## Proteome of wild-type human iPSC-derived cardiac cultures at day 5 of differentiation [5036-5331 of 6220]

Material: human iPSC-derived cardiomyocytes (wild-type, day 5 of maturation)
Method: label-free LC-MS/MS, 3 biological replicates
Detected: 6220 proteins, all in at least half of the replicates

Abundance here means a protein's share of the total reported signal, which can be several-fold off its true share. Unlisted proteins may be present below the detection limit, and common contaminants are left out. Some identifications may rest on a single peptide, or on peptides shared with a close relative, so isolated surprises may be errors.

5036. GGACT (Gamma-glutamylaminecyclotransferase): 5.3 ppm
5037. APOO (MICOS complex subunit MIC26): 5.3 ppm
5038. ACVR2A (Activin receptor type-2A): 5.3 ppm
5039. DYNC2LI1 (Cytoplasmic dynein 2 light intermediate chain 1): 5.3 ppm
5040. CIB1 (Calcium and integrin-binding protein 1): 5.3 ppm
5041. RREB1 (Ras-responsive element-binding protein 1): 5.2 ppm
5042. URB2 (Unhealthy ribosome biogenesis protein 2 homolog): 5.2 ppm
5043. TAF8 (Transcription initiation factor TFIID subunit 8): 5.2 ppm
5044. TBC1D10A (TBC1 domain family member 10A): 5.2 ppm
5045. BICD2 (Protein bicaudal D homolog 2): 5.2 ppm
5046. THAP12 (52 kDa repressor of the inhibitor of the protein kinase): 5.2 ppm
5047. BCL2L12 (Bcl-2-like protein 12): 5.2 ppm
5048. KIF18A (Kinesin-like protein KIF18A): 5.2 ppm
5049. ELAPOR2 (Endosome/lysosome-associated apoptosis and autophagy regulator family member 2): 5.2 ppm
5050. MAGI3 (Membrane-associated guanylate kinase, WW and PDZ domain-containing protein 3): 5.2 ppm
5051. SH2D3A (SH2 domain-containing protein 3A): 5.2 ppm
5052. DNAJC17 (DnaJ homolog subfamily C member 17): 5.2 ppm
5053. STK38 (Serine/threonine-protein kinase 38): 5.2 ppm
5054. AEBP2 (Zinc finger protein AEBP2): 5.2 ppm
5055. FBXL6 (F-box/LRR-repeat protein 6): 5.2 ppm
5056. COX7A2 (Cytochrome c oxidase subunit 7A2, mitochondrial): 5.2 ppm
5057. HSD17B11 (Estradiol 17-beta-dehydrogenase 11): 5.2 ppm
5058. RUFY3 (Protein RUFY3): 5.2 ppm
5059. AUH (Methylglutaconyl-CoA hydratase, mitochondrial): 5.2 ppm
5060. SEPTIN5 (Septin): 5.2 ppm
5061. OR1E3 (Olfactory receptor 1E3): 5.2 ppm
5062. DENND11 (DENN domain-containing protein 11): 5.2 ppm
5063. MAEA (E3 ubiquitin-protein transferase MAEA): 5.2 ppm
5064. KATNIP (Katanin-interacting protein): 5.1 ppm
5065. RAB25 (Ras-related protein Rab-25): 5.1 ppm
5066. USP16 (Ubiquitin carboxyl-terminal hydrolase 16): 5.1 ppm
5067. GIGYF2 (GRB10-interacting GYF protein 2): 5.1 ppm
5068. KEAP1 (Kelch-like ECH-associated protein 1): 5.1 ppm
5069. MAPKAP1 (Target of rapamycin complex 2 subunit MAPKAP1): 5.1 ppm
5070. TTC13 (Tetratricopeptide repeat protein 13): 5.1 ppm
5071. ETFDH (Electron transfer flavoprotein-ubiquinone oxidoreductase, mitochondrial): 5.1 ppm
5072. ZBTB12 (Zinc finger and BTB domain-containing protein 12): 5.1 ppm
5073. HOMER1 (Homer protein homolog 1): 5.1 ppm
5074. DCAF1 (DDB1- and CUL4-associated factor 1): 5.1 ppm
5075. MAP3K7 (Mitogen-activated protein kinase kinase kinase 7): 5.1 ppm
5076. KLHDC8B (Kelch domain-containing protein 8B): 5.1 ppm
5077. ETNK1 (Ethanolamine kinase 1): 5.1 ppm
5078. BRAP (BRCA1-associated protein): 5.1 ppm
5079. DTNA (Dystrobrevin alpha): 5.1 ppm
5080. REEP2 (Receptor expression-enhancing protein 2): 5.1 ppm
5081. BRAT1 (Integrator complex assembly factor BRAT1): 5.1 ppm
5082. UGT3A2 (UDP-glucuronosyltransferase 3A2): 5.1 ppm
5083. FAM111B (Serine protease FAM111B): 5.1 ppm
5084. KDM1B (Lysine-specific histone demethylase 1B): 5.1 ppm
5085. TMEM126A (Transmembrane protein 126A): 5.1 ppm
5086. DIP2B (Disco-interacting protein 2 homolog B): 5.1 ppm
5087. C11orf58 (Chromosome 11 open reading frame 58): 5 ppm
5088. S100A6 (Protein S100-A6): 5 ppm
5089. CKAP2L (Cytoskeleton-associated protein 2-like): 5 ppm
5090. HDAC7 (Histone deacetylase 7): 5 ppm
5091. RTN4IP1 (NAD(P)H oxidoreductase RTN4IP1, mitochondrial): 5 ppm
5092. ZBED6 (Zinc finger BED domain-containing protein 6): 5 ppm
5093. MAPKBP1 (Mitogen-activated protein kinase-binding protein 1): 5 ppm
5094. THADA (tRNA (32-2'-O)-methyltransferase regulator THADA): 5 ppm
5095. MAN2C1 (Alpha-mannosidase 2C1): 5 ppm
5096. MRPL40 (Large ribosomal subunit protein mL40): 5 ppm
5097. STBD1 (Starch-binding domain-containing protein 1): 5 ppm
5098. NET1 (Neuroepithelial cell-transforming gene 1 protein): 5 ppm
5099. CCDC81 (Coiled-coil domain-containing protein 81): 5 ppm
5100. EXTL3 (Exostosin-like 3): 5 ppm
5101. JAM3 (Junctional adhesion molecule C): 5 ppm
5102. F10 (Coagulation factor X): 5 ppm
5103. IPMK (Inositol polyphosphate multikinase): 5 ppm
5104. MSTO1 (Protein misato homolog 1): 5 ppm
5105. VPS18 (Vacuolar protein sorting-associated protein 18 homolog): 5 ppm
5106. DISC1 (Disrupted in schizophrenia 1 protein): 4.9 ppm
5107. CA14 (Carbonic anhydrase 14): 4.9 ppm
5108. SSU72 (RNA polymerase II subunit A C-terminal domain phosphatase SSU72): 4.9 ppm
5109. CRIP2 (Cysteine-rich protein 2): 4.9 ppm
5110. ECSIT (Evolutionarily conserved signaling intermediate in Toll pathway, mitochondrial): 4.9 ppm
5111. DDX10 (Probable ATP-dependent RNA helicase DDX10): 4.9 ppm
5112. NUDT16 (U8 snoRNA-decapping enzyme): 4.9 ppm
5113. BLOC1S5 (Biogenesis of lysosome-related organelles complex 1 subunit 5): 4.9 ppm
5114. PCGF2 (Polycomb group RING finger protein 2): 4.9 ppm
5115. RMC1 (Regulator of MON1-CCZ1 complex): 4.9 ppm
5116. GEMIN7 (Gem-associated protein 7): 4.9 ppm
5117. KRBA1 (Protein KRBA1): 4.9 ppm
5118. PHKB (Phosphorylase b kinase regulatory subunit beta): 4.9 ppm
5119. BAZ1A (Bromodomain adjacent to zinc finger domain protein 1A): 4.8 ppm
5120. TANGO2 (Transport and Golgi organization protein 2 homolog): 4.8 ppm
5121. EOGT (EGF domain-specific O-linked N-acetylglucosamine transferase): 4.8 ppm
5122. NCOA2 (Nuclear receptor coactivator 2): 4.8 ppm
5123. DCP1B (mRNA-decapping enzyme 1B): 4.8 ppm
5124. BAK1 (Bcl-2 homologous antagonist/killer): 4.8 ppm
5125. STX5 (Syntaxin-5): 4.8 ppm
5126. EPS8L2 (Epidermal growth factor receptor kinase substrate 8-like protein 2): 4.8 ppm
5127. NOB1 (RNA-binding protein NOB1): 4.8 ppm
5128. HEATR5A (HEAT repeat-containing protein 5A): 4.8 ppm
5129. GEMIN8 (Gem-associated protein 8): 4.8 ppm
5130. ANKRD13A (Ankyrin repeat domain-containing protein 13A): 4.8 ppm
5131. PRKCH (Protein kinase C eta type): 4.8 ppm
5132. MVK (Mevalonate kinase): 4.8 ppm
5133. HAUS6 (HAUS augmin-like complex subunit 6): 4.8 ppm
5134. TUFT1 (Tuftelin): 4.8 ppm
5135. SIPA1 (Signal-induced proliferation-associated protein 1): 4.8 ppm
5136. S4R438 ([Heparan sulfate]-glucosamine N-sulfotransferase): 4.8 ppm
5137. SLC25A17 (Peroxisomal membrane protein PMP34): 4.8 ppm
5138. ENC1 (Ectoderm-neural cortex protein 1): 4.8 ppm
5139. PM20D2 (Xaa-Arg dipeptidase): 4.8 ppm
5140. EIF1AD (Eukaryotic translation initiation factor 1A domain-containing protein): 4.8 ppm
5141. PKN1 (Serine/threonine-protein kinase N1): 4.7 ppm
5142. DCDC2 (Doublecortin domain-containing protein 2): 4.7 ppm
5143. TOMM22 (Mitochondrial import receptor subunit TOM22 homolog): 4.7 ppm
5144. ASTE1 (Asteroid homolog 1 (Drosophila), isoform CRA_c): 4.7 ppm
5145. CYP4F22 (Ultra-long-chain fatty acid omega-hydroxylase): 4.7 ppm
5146. ANKIB1 (Ankyrin repeat and IBR domain-containing protein 1): 4.7 ppm
5147. GNE (Bifunctional UDP-N-acetylglucosamine 2-epimerase/N-acetylmannosamine kinase): 4.7 ppm
5148. TMEM128 (Transmembrane protein 128): 4.7 ppm
5149. PGAM4 (Probable phosphoglycerate mutase 4): 4.7 ppm
5150. WDSUB1 (WD repeat, SAM and U-box domain-containing protein 1): 4.7 ppm
5151. ATP11B (Phospholipid-transporting ATPase): 4.7 ppm
5152. JCAD (Junctional cadherin 5-associated protein): 4.7 ppm
5153. WNT5B (Protein Wnt): 4.7 ppm
5154. NDEL1 (Nuclear distribution protein nudE-like 1): 4.7 ppm
5155. SUGCT (Succinyl-CoA:glutarate CoA-transferase): 4.7 ppm
5156. NEDD4L (E3 ubiquitin-protein ligase): 4.7 ppm
5157. AKT1S1 (Proline-rich AKT1 substrate 1): 4.7 ppm
5158. EEF2K (Eukaryotic elongation factor 2 kinase): 4.7 ppm
5159. FDX1 (Adrenodoxin, mitochondrial): 4.7 ppm
5160. LPGAT1 (Acyl-CoA:lysophosphatidylglycerol acyltransferase 1): 4.7 ppm
5161. TAF1L (Transcription initiation factor TFIID subunit 1-like): 4.7 ppm
5162. SNX8 (Sorting nexin-8): 4.7 ppm
5163. CA4 (Carbonic anhydrase 4): 4.7 ppm
5164. WBP2 (WW domain-binding protein 2): 4.6 ppm
5165. GPKOW (G-patch domain and KOW motifs-containing protein): 4.6 ppm
5166. CLCC1 (Chloride channel CLIC-like protein 1): 4.6 ppm
5167. ARHGEF17 (Rho guanine nucleotide exchange factor 17): 4.6 ppm
5168. TOLLIP (Toll interacting protein, isoform CRA_b): 4.6 ppm
5169. PDF (Peptide deformylase, mitochondrial): 4.6 ppm
5170. SHD (SH2 domain-containing adapter protein D): 4.6 ppm
5171. MBOAT7 (Membrane-bound acylglycerophosphatidylinositol O-acyltransferase MBOAT7): 4.6 ppm
5172. TRPT1 (tRNA 2'-phosphotransferase 1): 4.6 ppm
5173. MAP1A (Microtubule-associated protein 1A): 4.6 ppm
5174. SFR1 (Swi5-dependent recombination DNA repair protein 1 homolog): 4.6 ppm
5175. LTN1 (E3 ubiquitin-protein ligase listerin): 4.6 ppm
5176. PDZD8 (PDZ domain-containing protein 8): 4.6 ppm
5177. SENP8 (Sentrin-specific protease 8): 4.6 ppm
5178. CACHD1 (VWFA and cache domain-containing protein 1): 4.6 ppm
5179. WFS1 (Wolframin): 4.6 ppm
5180. SNF8 (ESCRT-II complex subunit VPS22): 4.6 ppm
5181. PLCXD3 (PI-PLC X domain-containing protein 3): 4.6 ppm
5182. TEX30 (Testis-expressed protein 30): 4.5 ppm
5183. TRMT44 (Probable tRNA (uracil-O(2)-)-methyltransferase): 4.5 ppm
5184. AGO1 (Protein argonaute-1): 4.5 ppm
5185. SENP1 (Sentrin-specific protease 1): 4.5 ppm
5186. KMT2B ([Histone H3]-lysine(4) N-trimethyltransferase): 4.5 ppm
5187. DFFB (DNA fragmentation factor subunit beta): 4.5 ppm
5188. NECTIN3 (Nectin-3): 4.5 ppm
5189. IFT20 (Intraflagellar transport protein 20 homolog): 4.5 ppm
5190. SGTB (Small glutamine-rich tetratricopeptide repeat-containing protein beta): 4.5 ppm
5191. CCS (Copper chaperone for superoxide dismutase): 4.5 ppm
5192. SEC61A2 (Protein transport protein Sec61 subunit alpha isoform 2): 4.5 ppm
5193. LRCH1 (Leucine-rich repeat and calponin homology domain-containing protein 1): 4.5 ppm
5194. CCDC80 (Coiled-coil domain-containing protein 80): 4.5 ppm
5195. PATJ (InaD-like protein): 4.5 ppm
5196. MOB3A (MOB kinase activator 3A): 4.5 ppm
5197. TMED1 (Transmembrane emp24 domain-containing protein 1): 4.5 ppm
5198. NGLY1 (Peptide-N(4)-(N-acetyl-beta-glucosaminyl)asparagine amidase): 4.5 ppm
5199. CCDC171 (Coiled-coil domain-containing protein 171): 4.5 ppm
5200. MICAL3 ([F-actin]-monooxygenase MICAL3): 4.5 ppm
5201. ZFAND6 (AN1-type zinc finger protein 6): 4.5 ppm
5202. TOP3A (DNA topoisomerase 3-alpha): 4.4 ppm
5203. EMC6 (ER membrane protein complex subunit 6): 4.4 ppm
5204. TOM1L2 (TOM1-like protein 2): 4.4 ppm
5205. C3orf85 (Uncharacterized protein C3orf85): 4.4 ppm
5206. LMF1 (Lipase maturation factor): 4.4 ppm
5207. ZC3HAV1L (Zinc finger CCCH-type antiviral protein 1-like): 4.4 ppm
5208. PLEKHA4 (Pleckstrin homology domain-containing family A member 4): 4.4 ppm
5209. PEX1 (Peroxin-1): 4.4 ppm
5210. PDGFRB (Platelet-derived growth factor receptor beta): 4.4 ppm
5211. RDH13 (Retinol dehydrogenase 13): 4.4 ppm
5212. ATP6V1H (V-type proton ATPase subunit H): 4.4 ppm
5213. PRODH (Proline dehydrogenase 1, mitochondrial): 4.4 ppm
5214. BAG3 (BAG family molecular chaperone regulator 3): 4.4 ppm
5215. CHMP7 (Charged multivesicular body protein 7): 4.4 ppm
5216. H1-5 (Histone H1.5): 4.4 ppm
5217. NUDT16L1 (Tudor-interacting repair regulator protein): 4.4 ppm
5218. PPM1A (Protein phosphatase 1A): 4.4 ppm
5219. TMEM184B (Transmembrane protein 184B): 4.4 ppm
5220. STS (Steryl-sulfatase): 4.4 ppm
5221. HARS2 (Histidine--tRNA ligase): 4.4 ppm
5222. DNAJB9 (DnaJ homolog subfamily B member 9): 4.4 ppm
5223. FBXL20 (F-box/LRR-repeat protein 20): 4.4 ppm
5224. MECP2 (Methyl-CpG-binding protein 2): 4.4 ppm
5225. DCUN1D1 (DCN1-like protein): 4.3 ppm
5226. SRCAP (Helicase SRCAP): 4.3 ppm
5227. DIAPH2 (Diaphanous homolog 2 (Drosophila), isoform CRA_c): 4.3 ppm
5228. PICK1 (PRKCA-binding protein): 4.3 ppm
5229. UCKL1 (Uridine-cytidine kinase-like 1): 4.3 ppm
5230. ZNF143 (Zinc finger protein 143): 4.3 ppm
5231. STX8 (Syntaxin-8): 4.3 ppm
5232. CTDSPL (CTD small phosphatase-like protein): 4.3 ppm
5233. TIGD2 (Tigger transposable element-derived protein 2): 4.3 ppm
5234. VPS50 (Syndetin): 4.3 ppm
5235. RRAGA (Ras-related GTP-binding protein A): 4.3 ppm
5236. RRP8 (Ribosomal RNA-processing protein 8): 4.3 ppm
5237. NPTN (Neuroplastin): 4.3 ppm
5238. PIGX (Phosphatidylinositol-glycan biosynthesis class X protein): 4.3 ppm
5239. NEK7 (Serine/threonine-protein kinase Nek7): 4.3 ppm
5240. RAB3A (Ras-related protein Rab-3A): 4.3 ppm
5241. SLC27A6 (Long-chain fatty acid transport protein 6): 4.3 ppm
5242. SDAD1 (Protein SDA1 homolog): 4.3 ppm
5243. LIN7A (Protein lin-7 homolog A): 4.3 ppm
5244. POFUT2 (GDP-fucose protein O-fucosyltransferase 2): 4.3 ppm
5245. GPATCH1 (G patch domain-containing protein 1): 4.3 ppm
5246. SMPD1 (Sphingomyelin phosphodiesterase): 4.2 ppm
5247. CACTIN (Splicing factor Cactin): 4.2 ppm
5248. KCNN2 (Small conductance calcium-activated potassium channel protein 2): 4.2 ppm
5249. GRB7 (Growth factor receptor-bound protein 7): 4.2 ppm
5250. MPP1 (55 kDa erythrocyte membrane protein): 4.2 ppm
5251. FBXO21 (F-box only protein 21): 4.2 ppm
5252. KCNK1 (Potassium channel subfamily K member 1): 4.2 ppm
5253. LRCH3 (DISP complex protein LRCH3): 4.2 ppm
5254. MYH1 (Myosin-1): 4.2 ppm
5255. TCF3 (Transcription factor E2-alpha): 4.2 ppm
5256. RASA3 (Ras GTPase-activating protein 3): 4.2 ppm
5257. DNAAF2 (Protein kintoun): 4.2 ppm
5258. DCLK1 (Serine/threonine-protein kinase DCLK1): 4.2 ppm
5259. SMARCD3 (SWI/SNF-related matrix-associated actin-dependent regulator of chromatin subfamily D member 3): 4.2 ppm
5260. GTF2H4 (General transcription factor IIH subunit 4): 4.2 ppm
5261. DLG3 (Discs, large homolog 3 (Neuroendocrine-dlg, Drosophila), isoform CRA_b): 4.2 ppm
5262. RAPGEF1 (Rap guanine nucleotide exchange factor 1): 4.2 ppm
5263. TYW3 (tRNA wybutosine-synthesizing protein 3 homolog): 4.2 ppm
5264. MON2 (Protein MON2 homolog): 4.2 ppm
5265. FOXK2 (Forkhead box protein K2): 4.2 ppm
5266. IDUA (Alpha-L-iduronidase): 4.2 ppm
5267. TECPR2 (Tectonin beta-propeller repeat-containing protein 2): 4.2 ppm
5268. VAMP3 (Vesicle-associated membrane protein 3): 4.2 ppm
5269. ING3 (Inhibitor of growth protein 3): 4.2 ppm
5270. PIP4K2A (Phosphatidylinositol 5-phosphate 4-kinase type-2 alpha): 4.2 ppm
5271. CNOT4 (CCR4-NOT transcription complex subunit 4): 4.2 ppm
5272. GGT7 (Glutathione hydrolase 7): 4.1 ppm
5273. DNAJC1 (DnaJ homolog subfamily C member 1): 4.1 ppm
5274. USE1 (USE1-like protein): 4.1 ppm
5275. CAPN6 (Calpain-6): 4.1 ppm
5276. STON1-GTF2A1L (STON1-GTF2A1L readthrough): 4.1 ppm
5277. CENPQ (Centromere protein Q): 4.1 ppm
5278. HEPH (Hephaestin): 4.1 ppm
5279. RAB22A (Ras-related protein Rab-22A): 4.1 ppm
5280. ZFYVE1 (Zinc finger FYVE domain-containing protein 1): 4.1 ppm
5281. MTFR1L (Mitochondrial fission regulator 1-like): 4.1 ppm
5282. RABEP2 (Rab GTPase-binding effector protein 2): 4.1 ppm
5283. COL5A2 (Collagen alpha-2(V) chain): 4.1 ppm
5284. SETD2 (Histone-lysine N-methyltransferase SETD2): 4.1 ppm
5285. VARS2 (Valyl-tRNA synthetase): 4.1 ppm
5286. ITCH (E3 ubiquitin-protein ligase): 4.1 ppm
5287. CAMSAP3 (Calmodulin-regulated spectrin-associated protein 3): 4.1 ppm
5288. SBF2 (Myotubularin-related protein 13): 4.1 ppm
5289. ABCB8 (Mitochondrial potassium channel ATP-binding subunit): 4.1 ppm
5290. PCNT (Pericentrin): 4.1 ppm
5291. IPO8 (Importin-8): 4.1 ppm
5292. COL14A1 (Collagen alpha-1(XIV) chain): 4.1 ppm
5293. PDCL (Phosducin-like protein): 4.1 ppm
5294. RFX8 (DNA-binding protein RFX8): 4.1 ppm
5295. NUFIP2 (FMR1-interacting protein NUFIP2): 4.1 ppm
5296. ZNF574 (Zinc finger protein 574): 4.1 ppm
5297. HSPG2 (Basement membrane-specific heparan sulfate proteoglycan core protein): 4.1 ppm
5298. TASOR (Protein TASOR): 4.1 ppm
5299. CAMK2A (Calcium/calmodulin-dependent protein kinase): 4.1 ppm
5300. COQ6 (Ubiquinone biosynthesis monooxygenase COQ6, mitochondrial): 4.1 ppm
5301. ELMO2 (Engulfment and cell motility protein 2): 4 ppm
5302. MYO1E (Unconventional myosin-Ie): 4 ppm
5303. GOSR1 (Golgi SNAP receptor complex member 1): 4 ppm
5304. RNF5 (E3 ubiquitin-protein ligase RNF5): 4 ppm
5305. NOPCHAP1 (NOP protein chaperone 1): 4 ppm
5306. SHPRH (E3 ubiquitin-protein ligase SHPRH): 4 ppm
5307. DNAJC6 (Auxilin): 4 ppm
5308. FRG1 (Protein FRG1): 4 ppm
5309. TBCK (TBC domain-containing protein kinase-like protein): 4 ppm
5310. PTGFRN (Prostaglandin F2 receptor negative regulator): 4 ppm
5311. MTARC1 (Mitochondrial amidoxime-reducing component 1): 4 ppm
5312. EDIL3 (EGF-like repeat and discoidin I-like domain-containing protein 3): 4 ppm
5313. TTF2 (Transcription termination factor 2): 4 ppm
5314. NDUFA1 (NADH dehydrogenase [ubiquinone] 1 alpha subcomplex subunit 1): 4 ppm
5315. RMDN2 (Regulator of microtubule dynamics protein 2): 4 ppm
5316. LRRC14 (Leucine-rich repeat-containing protein 14): 4 ppm
5317. ROGDI (Protein rogdi homolog): 4 ppm
5318. MPV17 (Protein Mpv17): 4 ppm
5319. TTI1 (TELO2-interacting protein 1 homolog): 4 ppm
5320. PDE5A (cGMP-specific 3',5'-cyclic phosphodiesterase): 4 ppm
5321. ECM2 (Extracellular matrix protein 2): 4 ppm
5322. GFER (FAD-linked sulfhydryl oxidase ALR): 4 ppm
5323. CTU2 (Cytoplasmic tRNA 2-thiolation protein 2): 4 ppm
5324. MID1 (E3 ubiquitin-protein ligase Midline-1): 4 ppm
5325. TRIM55 (Tripartite motif-containing protein 55): 3.9 ppm
5326. TOMM6 (Mitochondrial import receptor subunit TOM6 homolog): 3.9 ppm
5327. COP1 (E3 ubiquitin-protein ligase COP1): 3.9 ppm
5328. CC2D1A (Coiled-coil and C2 domain-containing protein 1A): 3.9 ppm
5329. WDR6 (WD repeat-containing protein 6): 3.9 ppm
5330. ZNF362 (Zinc finger protein 362): 3.9 ppm
5331. CDC42BPA (Serine/threonine-protein kinase MRCK alpha): 3.9 ppm